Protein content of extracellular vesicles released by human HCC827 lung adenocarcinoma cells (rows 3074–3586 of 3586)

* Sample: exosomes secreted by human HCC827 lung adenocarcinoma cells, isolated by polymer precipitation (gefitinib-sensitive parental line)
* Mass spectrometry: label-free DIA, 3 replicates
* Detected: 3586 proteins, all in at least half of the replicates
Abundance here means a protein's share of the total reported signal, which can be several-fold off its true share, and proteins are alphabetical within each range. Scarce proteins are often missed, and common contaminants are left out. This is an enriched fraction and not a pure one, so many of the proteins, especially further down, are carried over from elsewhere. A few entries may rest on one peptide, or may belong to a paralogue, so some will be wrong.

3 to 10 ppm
AP2-associated protein kinase 1 (AAK1); Alanyl-tRNA editing protein Aarsd1 (AARSD1); Medium-chain specific acyl-CoA dehydrogenase, mitochondrial (ACADM); Short/branched chain specific acyl-CoA dehydrogenase, mitochondrial (ACADSB); Acyl-coenzyme A thioesterase 11 (ACOT11); Adenosine deaminase (ADA); A-kinase anchor protein 9 (AKAP9); Anaphase-promoting complex subunit 13 (ANAPC13); Angiopoietin-related protein 4 (ANGPTL4); Apoptosis inhibitor 5 (API5); Serine/threonine-protein kinase A-Raf (ARAF); Rho guanine nucleotide exchange factor 12 (ARHGEF12); Rho guanine nucleotide exchange factor 18 (ARHGEF18); ADP-ribosylation factor-like protein 2 (ARL2); Armadillo repeat-containing protein 8 (ARMC8); Armadillo repeat-containing X-linked protein 3 (ARMCX3); Armadillo-like helical domain-containing protein 3 (ARMH3); Actin-related protein 2/3 complex subunit 5 (ARPC5); Plasma membrane calcium-transporting ATPase 4 (ATP2B4); V-type proton ATPase subunit d 1 (ATP6V0D1); Bcl-2-like protein 1 (BCL2L1); 3'(2'),5'-bisphosphate nucleotidase 1 (BPNT1); Transcription factor BTF3 (BTF3).
Ester hydrolase C11orf54 (C11orf54); Protein Njmu-R1 (C17orf75); C1GALT1-specific chaperone 1 (C1GALT1C1); UPF0669 protein C6orf120 (C6orf120); Calpain-15 (CAPN15); Carnosine N-methyltransferase (CARNMT1); Caspase-3 (CASP3); Cytosolic arginine sensor for mTORC1 subunit 2 (CASTOR2); Chromobox protein homolog 3 (CBX3); Coiled-coil domain-containing protein 43 (CCDC43); Immunoglobulin superfamily member 2 (CD101); CD59 glycoprotein (CD59); Cell division cycle protein 27 homolog (CDC27); Centromere protein F (CENPF); Cingulin (CGN); Chromodomain-helicase-DNA-binding protein 1-like (CHD1L); Chitinase domain-containing protein 1 (CHID1); Charged multivesicular body protein 4b (CHMP4B); Cytosolic iron-sulfur assembly component 2A (CIAO2A); CAP-Gly domain-containing linker protein 2 (CLIP2); Methylosome subunit pICln (CLNS1A); Clathrin light chain A (CLTA); Collagen alpha-1(XXI) chain (COL21A1).
COMM domain-containing protein 6 (COMMD6); Cysteine and glycine-rich protein 1 (CSRP1); Cytoplasmic tRNA 2-thiolation protein 2 (CTU2); Coxsackievirus and adenovirus receptor (CXADR); Death-associated protein kinase 3 (DAPK3); Dynactin subunit 3 (DCTN3); Defensin beta 4A (DEFB4A); Delta(24)-sterol reductase (DHCR24); Dedicator of cytokinesis protein 1 (DOCK1); E3 ubiquitin-protein ligase DTX3L (DTX3L); Endothelin-converting enzyme 1 (ECE1); Enhancer of mRNA-decapping protein 3 (EDC3); Egl nine homolog 1 (EGLN1/EGLN3); Eukaryotic translation initiation factor 3 subunit J (EIF3J); Eukaryotic translation initiation factor 4H (EIF4H); Emerin (EMD); Echinoderm microtubule-associated protein-like 2 (EML2); Protein enabled homolog (ENAH); Protein 4.1 (EPB41); DNA excision repair protein ERCC-1 (ERCC1); Endoplasmic reticulum resident protein 29 (ERP29); Extended synaptotagmin-2 (ESYT2); Ethanolamine kinase 1 (ETNK1).
Fanconi anemia group B protein (FANCB); F-box/LRR-repeat protein 8 (FBXL8); F-box only protein 7 (FBXO7); Fibroblast growth factor receptor 4 (FGFR4); Bis(5'-adenosyl)-triphosphatase (FHIT); Peptidyl-prolyl cis-trans isomerase FKBP10 (FKBP10); Folate receptor alpha (FOLR1); Polypeptide N-acetylgalactosaminyltransferase 1 (GALNT1); Ribosome-releasing factor 2, mitochondrial (GFM2); ARF GTPase-activating protein GIT2 (GIT2); Glutathione S-transferase C-terminal domain-containing protein (GSTCD); Glutathione S-transferase Mu 2 (GSTM2); Transcription initiation factor IIA subunit 1 (GTF2A1); Histidine--tRNA ligase, mitochondrial (HARS2); HAUS augmin-like complex subunit 3 (HAUS3); Hepatoma-derived growth factor-related protein 2 (HDGFL2/HDGFL3); Heme-binding protein 2 (HEBP2); E3 ubiquitin-protein ligase HERC2 (HERC2); Protein HGH1 homolog (HGH1); Hepatocyte growth factor-regulated tyrosine kinase substrate (HGS); 3-hydroxyisobutyrate dehydrogenase, mitochondrial (HIBADH); HLA class I histocompatibility antigen, alpha chain G (HLA-G); 4-hydroxyphenylpyruvate dioxygenase-like protein (HPDL).
Histidine-rich glycoprotein (HRG); Heat shock 70 kDa protein 14 (HSPA14); Interferon-induced protein with tetratricopeptide repeats 3 (IFIT3); Interferon-related developmental regulator 1 (IFRD1); Intraflagellar transport protein 25 homolog (IFT25); Protein jagged-1 (JAG1); Kinesin-like protein KIF13B (KIF13B); Kinesin-like protein KIF15 (KIF15); Kinesin-like protein KIF1B (KIF1B); Kinesin-like protein KIF21A (KIF21A); Chromosome-associated kinesin KIF4A (KIF4A); La-related protein 4 (LARP4); Phospholysine phosphohistidine inorganic pyrophosphate phosphatase (LHPP); DISP complex protein LRCH3 (LRCH3); Latent-transforming growth factor beta-binding protein 4 (LTBP4); Lumican (LUM); ADP-ribose glycohydrolase MACROD1 (MACROD1); Mannosyl-oligosaccharide 1,2-alpha-mannosidase IB (MAN1A2); Mitogen-activated protein kinase kinase kinase 20 (MAP3K20); Mitogen-activated protein kinase kinase kinase 7 (MAP3K7); Myristoylated alanine-rich C-kinase substrate (MARCKS); Methyl-CpG-binding domain protein 3 (MBD3); Mediator of RNA polymerase II transcription subunit 1 (MED1).
Mediator of RNA polymerase II transcription subunit 12 (MED12); Mediator of RNA polymerase II transcription subunit 9 (MED9); Protein N-lysine methyltransferase METTL21A (METTL21A); Matrilysin (MMP7); MOB-like protein phocein (MOB4); Molybdopterin synthase catalytic subunit (MOCS2); DNA mismatch repair protein Msh6 (MSH6); RNA-binding protein Musashi homolog 2 (MSI2); Macrophage-stimulating protein receptor (MST1R); Myotubularin-related protein 12 (MTMR12); Phosphatidylinositol-3,5-bisphosphate 3-phosphatase MTMR3 (MTMR3); Myotrophin (MTPN); Methionine synthase reductase (MTRR); H/ACA ribonucleoprotein complex non-core subunit NAF1 (NAF1); Nuclear cap-binding protein subunit 2 (NCBP2); Protein NDNF (NDNF); Acyl carrier protein, mitochondrial (NDUFAB1); NADH dehydrogenase [ubiquinone] iron-sulfur protein 3, mitochondrial (NDUFS3); Neurofibromin (NF1); Nuclear transcription factor Y subunit gamma (NFYC); Nucleolar protein 10 (NOL10); Non-structural maintenance of chromosomes element 4 homolog A (NSMCE4A); 5'-nucleotidase domain-containing protein 3 (NT5DC3).
Nuclear pore complex protein Nup107 (NUP107); Nuclear pore membrane glycoprotein 210 (NUP210); Nucleoporin Nup43 (NUP43); Origin recognition complex subunit 3 (ORC3); Oxysterol-binding protein-related protein 8 (OSBPL8); Protein mono-ADP-ribosyltransferase PARP14 (PARP14); Protein polybromo-1 (PBRM1); Protocadherin gamma-C3 (PCDHGC3); Procollagen C-endopeptidase enhancer 1 (PCOLCE); PDZ and LIM domain protein 5 (PDLIM5); Phosphorylase b kinase regulatory subunit alpha, skeletal muscle isoform (PHKA1); PRKCA-binding protein (PICK1); PIH1 domain-containing protein 1 (PIH1D1); Polyamine-modulated factor 1 (PMF1); Mitochondrial-processing peptidase subunit beta (PMPCB); DNA polymerase epsilon catalytic subunit A (POLE); DNA-directed RNA polymerases I and III subunit RPAC2 (POLR1D); Peptidyl-prolyl cis-trans isomerase H (PPIH); DNA primase small subunit (PRIM1); Protein arginine N-methyltransferase 9 (PRMT9); U4/U6 small nuclear ribonucleoprotein Prp31 (PRPF31); 26S proteasome non-ATPase regulatory subunit 9 (PSMD9); Proteasome inhibitor PI31 subunit (PSMF1).
PX domain-containing protein kinase-like protein (PXK); Ras-related protein Rab-4A (RAB4A/RAB4B); RalA-binding protein 1 (RALBP1); Ras-specific guanine nucleotide-releasing factor RalGPS2 (RALGPS2); Ran-binding protein 6 (RANBP6); Rap1 GTPase-activating protein 1 (RAP1GAP); Rap1 GTPase-activating protein 2 (RAP1GAP2); Ras-related protein Rap-2c (RAP2C); Rap guanine nucleotide exchange factor 6 (RAPGEF6); RNA 3'-terminal phosphate cyclase-like protein (RCL1); Ribonuclease 4 (RNASE4); Large ribosomal subunit protein eL30 (RPL30); Dolichyl-diphosphooligosaccharide--protein glycosyltransferase subunit 2 (RPN2); Small ribosomal subunit protein uS19 (RPS15); Ribosomal protein S6 kinase alpha-1 (RPS6KA1); RUN and FYVE domain-containing protein 2 (RUFY2); Protein S100-A14 (S100A14); Syndecan-4 (SDC4); Histone-lysine N-methyltransferase SETDB1 (SETDB1); Surfactant-associated protein 2 (SFTA2); Small glutamine-rich tetratricopeptide repeat-containing protein alpha (SGTA); Endophilin-B1 (SH3GLB1); Shiftless antiviral inhibitor of ribosomal frameshifting protein (SHFL).
SH3KBP1-binding protein 1 (SHKBP1); Signal-induced proliferation-associated 1-like protein 1 (SIPA1L1); Solute carrier organic anion transporter family member 4A1 (SLCO4A1); Stromal membrane-associated protein 1 (SMAP1); Structural maintenance of chromosomes protein 5 (SMC5); Beta-2-syntrophin (SNTB2); SNW domain-containing protein 1 (SNW1); Sorting nexin-4 (SNX4); Ankyrin repeat domain-containing protein SOWAHC (SOWAHC); Cytospin-B (SPECC1); Spatacsin (SPG11); Maspardin (SPG21); Signal peptide peptidase-like 2A (SPPL2A); SRSF protein kinase 1 (SRPK1); Sushi repeat-containing protein SRPX (SRPX); Serine/arginine-rich splicing factor 2 (SRSF2); Syntaxin-3 (STX3); Inactive C-alpha-formylglycine-generating enzyme 2 (SUMF2); Polycomb protein SUZ12 (SUZ12); Threonine--tRNA ligase 2, cytoplasmic (TARS3); Transcription factor 20 (TCF20); Alpha-globin transcription factor CP2 (TFCP2); THO complex subunit 7 (THOC7).
Thyroid hormone receptor-associated protein 3 (THRAP3); tRNA (guanine(6)-N(2))-methyltransferase THUMP3 (THUMPD3); Transmembrane emp24 domain-containing protein 10 (TMED10); Lamina-associated polypeptide 2, isoform alpha (TMPO); Tumor necrosis factor receptor superfamily member 10A (TNFRSF10A); Tumor necrosis factor receptor superfamily member 21 (TNFRSF21); Tumor necrosis factor ligand superfamily member 9 (TNFSF9); Mitochondrial import receptor subunit TOM40 homolog (TOMM40); Torsin-1A-interacting protein 1 (TOR1AIP1); Torsin-1A-interacting protein 2 (TOR1AIP2); Torsin-2A (TOR2A); TOX high mobility group box family member 4 (TOX4); EKC/KEOPS complex subunit TPRKB (TPRKB); E3 ubiquitin-protein ligase TRIM11 (TRIM11); Transcription intermediary factor 1-alpha (TRIM24); Thyroid receptor-interacting protein 6 (TRIP6); Tubulin--tyrosine ligase (TTL); Twisted gastrulation protein homolog 1 (TWSG1); Ubiquitin-associated protein 2-like (UBAP2L); Ubiquitin-associated and SH3 domain-containing protein B (UBASH3B); Ubiquitin-conjugating enzyme E2 D3 (UBE2D3/UBE2D2); UBX domain-containing protein 4 (UBXN4); Ubiquitin recognition factor in ER-associated degradation protein 1 (UFD1).
Protein unc-13 homolog D (UNC13D); Urocanate hydratase (UROC1); Protein N-lysine methyltransferase METTL21D (VCPKMT); Vacuolar protein sorting-associated protein 26C (VPS26C); NEDD4-like E3 ubiquitin-protein ligase WWP2 (WWP2); Tyrosine--tRNA ligase, mitochondrial (YARS2); Transcription factor YY2 (YY2/YY1/ZFP42); Zinc finger CCCH domain-containing protein 15 (ZC3H15); Zinc finger CCHC domain-containing protein 3 (ZCCHC3).

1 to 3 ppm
3-ketoacyl-CoA thiolase, peroxisomal (ACAA1); 3-ketoacyl-CoA thiolase, mitochondrial (ACAA2); Short-chain specific acyl-CoA dehydrogenase, mitochondrial (ACADS); Long-chain-fatty-acid--CoA ligase 1 (ACSL1); Adhesion G-protein coupled receptor G6 (ADGRG6); ATPase family gene 2 protein homolog B (AFG2B); N(4)-(beta-N-acetylglucosaminyl)-L-asparaginase (AGA); Protein ELYS (AHCTF1); Anaphase-promoting complex subunit 2 (ANAPC2); Ankyrin-2 (ANK2/ANK3); Aldehyde oxidase (AOX1); AP-1 complex subunit sigma-2 (AP1S2); Rho GTPase-activating protein 18 (ARHGAP18); Histone chaperone ASF1A (ASF1A); Arginyl-tRNA--protein transferase 1 (ATE1); Ataxin-2 (ATXN2); Butyrophilin subfamily 2 member A1 (BTN2A1); Calcium-binding and coiled-coil domain-containing protein 2 (CALCOCO2); Cyclin-dependent kinase 9 (CDK9); CUGBP Elav-like family member 1 (CELF1); Charged multivesicular body protein 3 (CHMP3); Claudin domain-containing protein 1 (CLDND1); Contactin-associated protein 1 (CNTNAP1); Coronin-2A (CORO2A); Cellular retinoic acid-binding protein 2 (CRABP2); Carnitine O-acetyltransferase (CRAT); CTTNBP2 N-terminal-like protein (CTTNBP2NL); Pre-mRNA-splicing factor CWC22 homolog (CWC22); Probable ATP-dependent RNA helicase DDX23 (DDX23); DENN domain-containing protein 11 (DENND11).
7-dehydrocholesterol reductase (DHCR7); Dermokine (DMKN); DnaJ homolog subfamily C member 2 (DNAJC2); DnaJ homolog subfamily C member 5 (DNAJC5); Dipeptidyl peptidase 8 (DPP8); ER degradation-enhancing alpha-mannosidase-like protein 2 (EDEM2); EGF-containing fibulin-like extracellular matrix protein 2 (EFEMP2); Ephrin-A5 (EFNA5); Histone-lysine N-methyltransferase EHMT1 (EHMT1); Eukaryotic translation initiation factor 2D (EIF2D); Elongin-B (ELOB); Envoplakin (EVPL); Exosome complex component MTR3 (EXOSC6); Protein FAM3A (FAM3A); F-box only protein 3 (FBXO3); Fer-1-like protein 5 (FER1L5); FHF complex subunit HOOK interacting protein 2A (FHIP2A); Peptidyl-prolyl cis-trans isomerase FKBP1A (FKBP1A); FRAS1-related extracellular matrix protein 2 (FREM2); Guanylate-binding protein 1 (GBP1); GRIP and coiled-coil domain-containing protein 2 (GCC2); Growth hormone-inducible transmembrane protein (GHITM); DNA replication complex GINS protein SLD5 (GINS4); Golgi apparatus protein 1 (GLG1); Ganglioside GM2 activator (GM2A); GEM-interacting protein (GMIP); Glypican-2 (GPC2); Phospholipid hydroperoxide glutathione peroxidase GPX4 (GPX4); General transcription factor 3C polypeptide 2 (GTF3C2); General transcription factor 3C polypeptide 5 (GTF3C5).
Glucoside xylosyltransferase 1 (GXYLT1); HAUS augmin-like complex subunit 5 (HAUS5); HAUS augmin-like complex subunit 7 (HAUS7); Probable E3 ubiquitin-protein ligase HERC1 (HERC1); Antiviral innate immune response effector IFIT1 (IFIT1); Interferon-related developmental regulator 2 (IFRD2); Insulin-like growth factor 2 mRNA-binding protein 1 (IGF2BP1); Integrator complex subunit 1 (INTS1); Integrator complex subunit 9 (INTS9); Probable E3 ubiquitin-protein ligase IRF2BPL (IRF2BPL); Pre-mRNA-splicing factor ISY1 homolog (ISY1); Integrin beta-4 (ITGB4); Integral membrane protein 2C (ITM2C); Kinase D-interacting substrate of 220 kDa (KIDINS220); Trans-3-hydroxy-L-proline dehydratase (L3HYPDH); Endoribonuclease LACTB2 (LACTB2); DNA ligase 3 (LIG3); LIM and senescent cell antigen-like-containing domain protein 1 (LIMS1); Protein lin-7 homolog C (LIN7C); Low-density lipoprotein receptor-related protein 8 (LRP8); Lipolysis-stimulated lipoprotein receptor (LSR); Mitotic spindle assembly checkpoint protein MAD1 (MAD1L1); Alpha-mannosidase 2x (MAN2A2); Mediator of RNA polymerase II transcription subunit 7 (MED7); Probable maltase-glucoamylase 2 (MGAM2); Alpha-1,3-mannosyl-glycoprotein 2-beta-N-acetylglucosaminyltransferase (MGAT1); E3 ubiquitin-protein ligase Midline-1 (MID1); C-type mannose receptor 2 (MRC2); Phosphatidylinositol-3,5-bisphosphate 3-phosphatase MTMR14 (MTMR14); N-alpha-acetyltransferase 35, NatC auxiliary subunit (NAA35).
N-alpha-acetyltransferase 40 (NAA40); Nuclear receptor corepressor 2 (NCOR2); Negative elongation factor A (NELFA); Protein kinase C-binding protein NELL2 (NELL2); Ribosome quality control complex subunit NEMF (NEMF); NF-kappa-B inhibitor beta (NFKBIB); BOS complex subunit NOMO2 (NOMO2); Neurogenic locus notch homolog protein 3 (NOTCH3); Nuclear pore complex protein Nup85 (NUP85); Nuclear pore complex protein Nup98-Nup96 (NUP98); Proteasomal ATPase-associated factor 1 (PAAF1); Alpha-parvin (PARVA); Beta-parvin (PARVB); Protein PAT1 homolog 1 (PATL1); Pterin-4-alpha-carbinolamine dehydratase (PCBD1); Prefoldin subunit 2 (PFDN2); Phosphoglycerate mutase 2 (PGAM2); Phosphatidylinositol 4-kinase alpha (PI4KA); Pirin (PIR); Phosphatidylinositol transfer protein alpha isoform (PITPNA); 5'-3' exonuclease PLD3 (PLD3); Pyridoxal phosphate homeostasis protein (PLPBP); Pinin (PNN); Pyridoxine-5'-phosphate oxidase (PNPO); GDP-fucose protein O-fucosyltransferase 2 (POFUT2); DNA polymerase alpha subunit B (POLA2); Polymerase delta-interacting protein 2 (POLDIP2); Major prion protein (PRNP); U4/U6 small nuclear ribonucleoprotein Prp3 (PRPF3); Pre-mRNA-splicing factor 38B (PRPF38B).
PSME3-interacting protein (PSME3IP1); Proteasome assembly chaperone 3 (PSMG3); Prostaglandin reductase 1 (PTGR1); Pumilio homolog 2 (PUM2); Pyrroline-5-carboxylate reductase 2 (PYCR2); Ras-related protein Rab-3B (RAB3B); Ras-related C3 botulinum toxin substrate 1 (RAC1); Ral GTPase-activating protein subunit alpha-1 (RALGAPA1); RB1-inducible coiled-coil protein 1 (RB1CC1); RNA-binding protein 47 (RBM47); E3 ubiquitin-protein ligase RBX1 (RBX1); DNA-binding protein REPIN1 (REPIN1); Replication factor C subunit 5 (RFC5); Inactive rhomboid protein 2 (RHBDF2); Rho-related GTP-binding protein RhoG (RHOG); Small ribosomal subunit protein eS19 (RPS19); Small ribosomal subunit protein eS21 (RPS21); Regulatory-associated protein of mTOR (RPTOR); Protein S100-A8 (S100A8); Small COPII coat GTPase SAR1A (SAR1A); Sciellin (SCEL); Sec1 family domain-containing protein 2 (SCFD2); Short coiled-coil protein (SCOC); Protein transport protein Sec61 subunit alpha isoform 1 (SEC61A1); SH2 domain-containing protein 4A (SH2D4A); Sialate O-acetylesterase (SIAE); Monocarboxylate transporter 1 (SLC16A1); Sodium-coupled neutral amino acid symporter 2 (SLC38A2); Large neutral amino acids transporter small subunit 1 (SLC7A5); Ribosome biogenesis protein SLX9 homolog (SLX9).
Mothers against decapentaplegic homolog 4 (SMAD4); Spectrin beta chain, non-erythrocytic 2 (SPTBN2); Serine palmitoyltransferase 1 (SPTLC1); Protein phosphatase Slingshot homolog 3 (SSH3); Striatin-interacting protein 1 (STRIP1); Syntaxin-18 (STX18); Syntaxin-4 (STX4); Supervillin (SVIL); Transcription initiation factor TFIID subunit 6 (TAF6); Protein TASOR (TASOR); Tubulin-specific chaperone A (TBCA); Tuftelin-interacting protein 11 (TFIP11); Transforming growth factor-beta receptor-associated protein 1 (TGFBRAP1); Mitochondrial import inner membrane translocase subunit Tim13 (TIMM13); Mitochondrial import inner membrane translocase subunit Tim17-B (TIMM17B); Tumor necrosis factor receptor superfamily member 10B (TNFRSF10B); TOM1-like protein 2 (TOM1L2); E3 ubiquitin-protein ligase TRIM32 (TRIM32); Tetratricopeptide repeat protein 7A (TTC7A); Ubiquitin-fold modifier-conjugating enzyme 1 (UFC1); Uracil-DNA glycosylase (UNG); Ubiquitin carboxyl-terminal hydrolase 34 (USP34); Intermembrane lipid transfer protein VPS13A (VPS13A); WASH complex subunit 1 (WASHC1/WASH3P/WASH2P); WD repeat-containing protein 37 (WDR37); WD repeat-containing protein 43 (WDR43); WD repeat-containing protein 44 (WDR44); WD repeat domain-containing protein 83 (WDR83); E3 ubiquitin-protein ligase XIAP (XIAP); DNA repair protein XRCC1 (XRCC1).
Tyrosine-protein kinase Yes (YES1); Ubiquitin thioesterase OTU1 (YOD1); Protein archease (ZBTB8OS); Zinc finger CCCH domain-containing protein 13 (ZC3H13); Zinc finger FYVE domain-containing protein 21 (ZFYVE21); NFX1-type zinc finger-containing protein 1 (ZNFX1).

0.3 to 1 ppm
Broad substrate specificity ATP-binding cassette transporter ABCG2 (ABCG2); Succinate-semialdehyde dehydrogenase, mitochondrial (ALDH5A1); Apoptotic protease-activating factor 1 (APAF1); N-acetyllactosaminide beta-1,3-N-acetylglucosaminyltransferase 2 (B3GNT2); Brain acid soluble protein 1 (BASP1); Bcl-2-like protein 13 (BCL2L13); Integrator complex assembly factor BRAT1 (BRAT1); Calpain-5 (CAPN5); Cyclin-A1 (CCNA1/CCNA2); Cyclin-H (CCNH); Cyclin-T1 (CCNT1/CCNT2); Centrin-2 (CETN2); Clathrin interactor 1 (CLINT1); Battenin (CLN3); CCR4-NOT transcription complex subunit 4 (CNOT4); Collagen alpha-1(I) chain (COL1A1); Cytochrome c oxidase subunit 6C (COX6C); Cysteine sulfinic acid decarboxylase (CSAD); Casein kinase I isoform delta (CSNK1D/CSNK1E); Cytohesin-3 (CYTH3); Diacylglycerol lipase-beta (DAGLB); Serine/threonine-protein kinase DCLK1 (DCLK1); Epithelial discoidin domain-containing receptor 1 (DDR1); Dr1-associated corepressor (DRAP1).
Ethylmalonyl-CoA decarboxylase (ECHDC1); eIF-2-alpha kinase GCN2 (EIF2AK4); Bis(5'-adenosyl)-triphosphatase ENPP4 (ENPP4); Fanconi anemia group D2 protein (FANCD2); Fibromodulin (FMOD); Tyrosine-protein kinase FRK (FRK); Glycosyltransferase 8 domain-containing protein 1 (GLT8D1); Haloacid dehalogenase-like hydrolase domain-containing 5 (HDHD5); Histone PARylation factor 1 (HPF1); Isoamyl acetate-hydrolyzing esterase 1 homolog (IAH1); Immunoglobulin superfamily member 8 (IGSF8); Inositol monophosphatase 1 (IMPA1); BTB/POZ domain-containing protein KCTD9 (KCTD9); Sickle tail protein homolog (KIAA1217); Kinesin-associated protein 3 (KIFAP3); KxDL motif-containing protein 1 (KXD1); Leucine--tRNA ligase, mitochondrial (LARS2); Leucine-rich repeats and immunoglobulin-like domains protein 2 (LRIG2); Dual specificity mitogen-activated protein kinase kinase 4 (MAP2K4); Mitogen-activated protein kinase kinase kinase kinase 5 (MAP4K5); Midasin (MDN1); Alpha-1,6-mannosylglycoprotein 6-beta-N-acetylglucosaminyltransferase A (MGAT5); Allergin-1 (MILR1); Unconventional myosin-Id (MYO1D).
SOSS complex subunit B1 (NABP2); Condensin-2 complex subunit D3 (NCAPD3); Nipped-B-like protein (NIPBL); Neurogenic locus notch homolog protein 1 (NOTCH1); N-terminal Xaa-Pro-Lys N-methyltransferase 1 (NTMT1); Tudor-interacting repair regulator protein (NUDT16L1); Esterase OVCA2 (OVCA2); Protein PET117 homolog, mitochondrial (PET117); Phosphomannomutase 2 (PMM2); Protein kinase C zeta type (PRKCZ); Receptor-type tyrosine-protein phosphatase alpha (PTPRA); Poliovirus receptor (PVR); Ras-related protein Rap-2a (RAP2A); Roquin-1 (RC3H1); RecQ-mediated genome instability protein 2 (RMI2); E3 ubiquitin-protein ligase BRE1B (RNF40); Large ribosomal subunit protein uL23 (RPL23A); Secretory carrier-associated membrane protein 2 (SCAMP2); Microtubule nucleation factor SSNA1 (SSNA1); Signal transducer and activator of transcription 2 (STAT2); Serine/threonine-protein kinase 26 (STK26); Transforming growth factor beta-3 proprotein (TGFB3); Mitochondrial import receptor subunit TOM20 homolog (TOMM20); T cell receptor alpha variable 38-1 (TRAV38-1/TRAV38-2DV8/TRA).
Ubiquitin-conjugating enzyme E2 L5 (UBE2L5); WASH complex subunit 3 (WASHC3); WD repeat-containing protein 55 (WDR55); Zinc finger and BTB domain-containing protein 43 (ZBTB43); Zinc finger C3HC-type protein 1 (ZC3HC1); Zinc-regulated GTPase metalloprotein activator 1F (ZNG1F/ZNG1C/ZNG1E/…).

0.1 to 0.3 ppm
ADP-dependent glucokinase (ADPGK); Protein BUD31 homolog (BUD31); Kinesin-like protein KIF13A (KIF13A); Mediator of RNA polymerase II transcription subunit 6 (MED6); Polyadenylate-binding protein-interacting protein 1 (PAIP1); Serine hydrolase RBBP9 (RBBP9); Striatin-interacting protein 2 (STRIP2); Dolichyl-diphosphooligosaccharide--protein glycosyltransferase subunit STT3A (STT3A); Transforming acidic coiled-coil-containing protein 3 (TACC3); Speckle targeted PIP5K1A-regulated poly(A) polymerase (TUT1).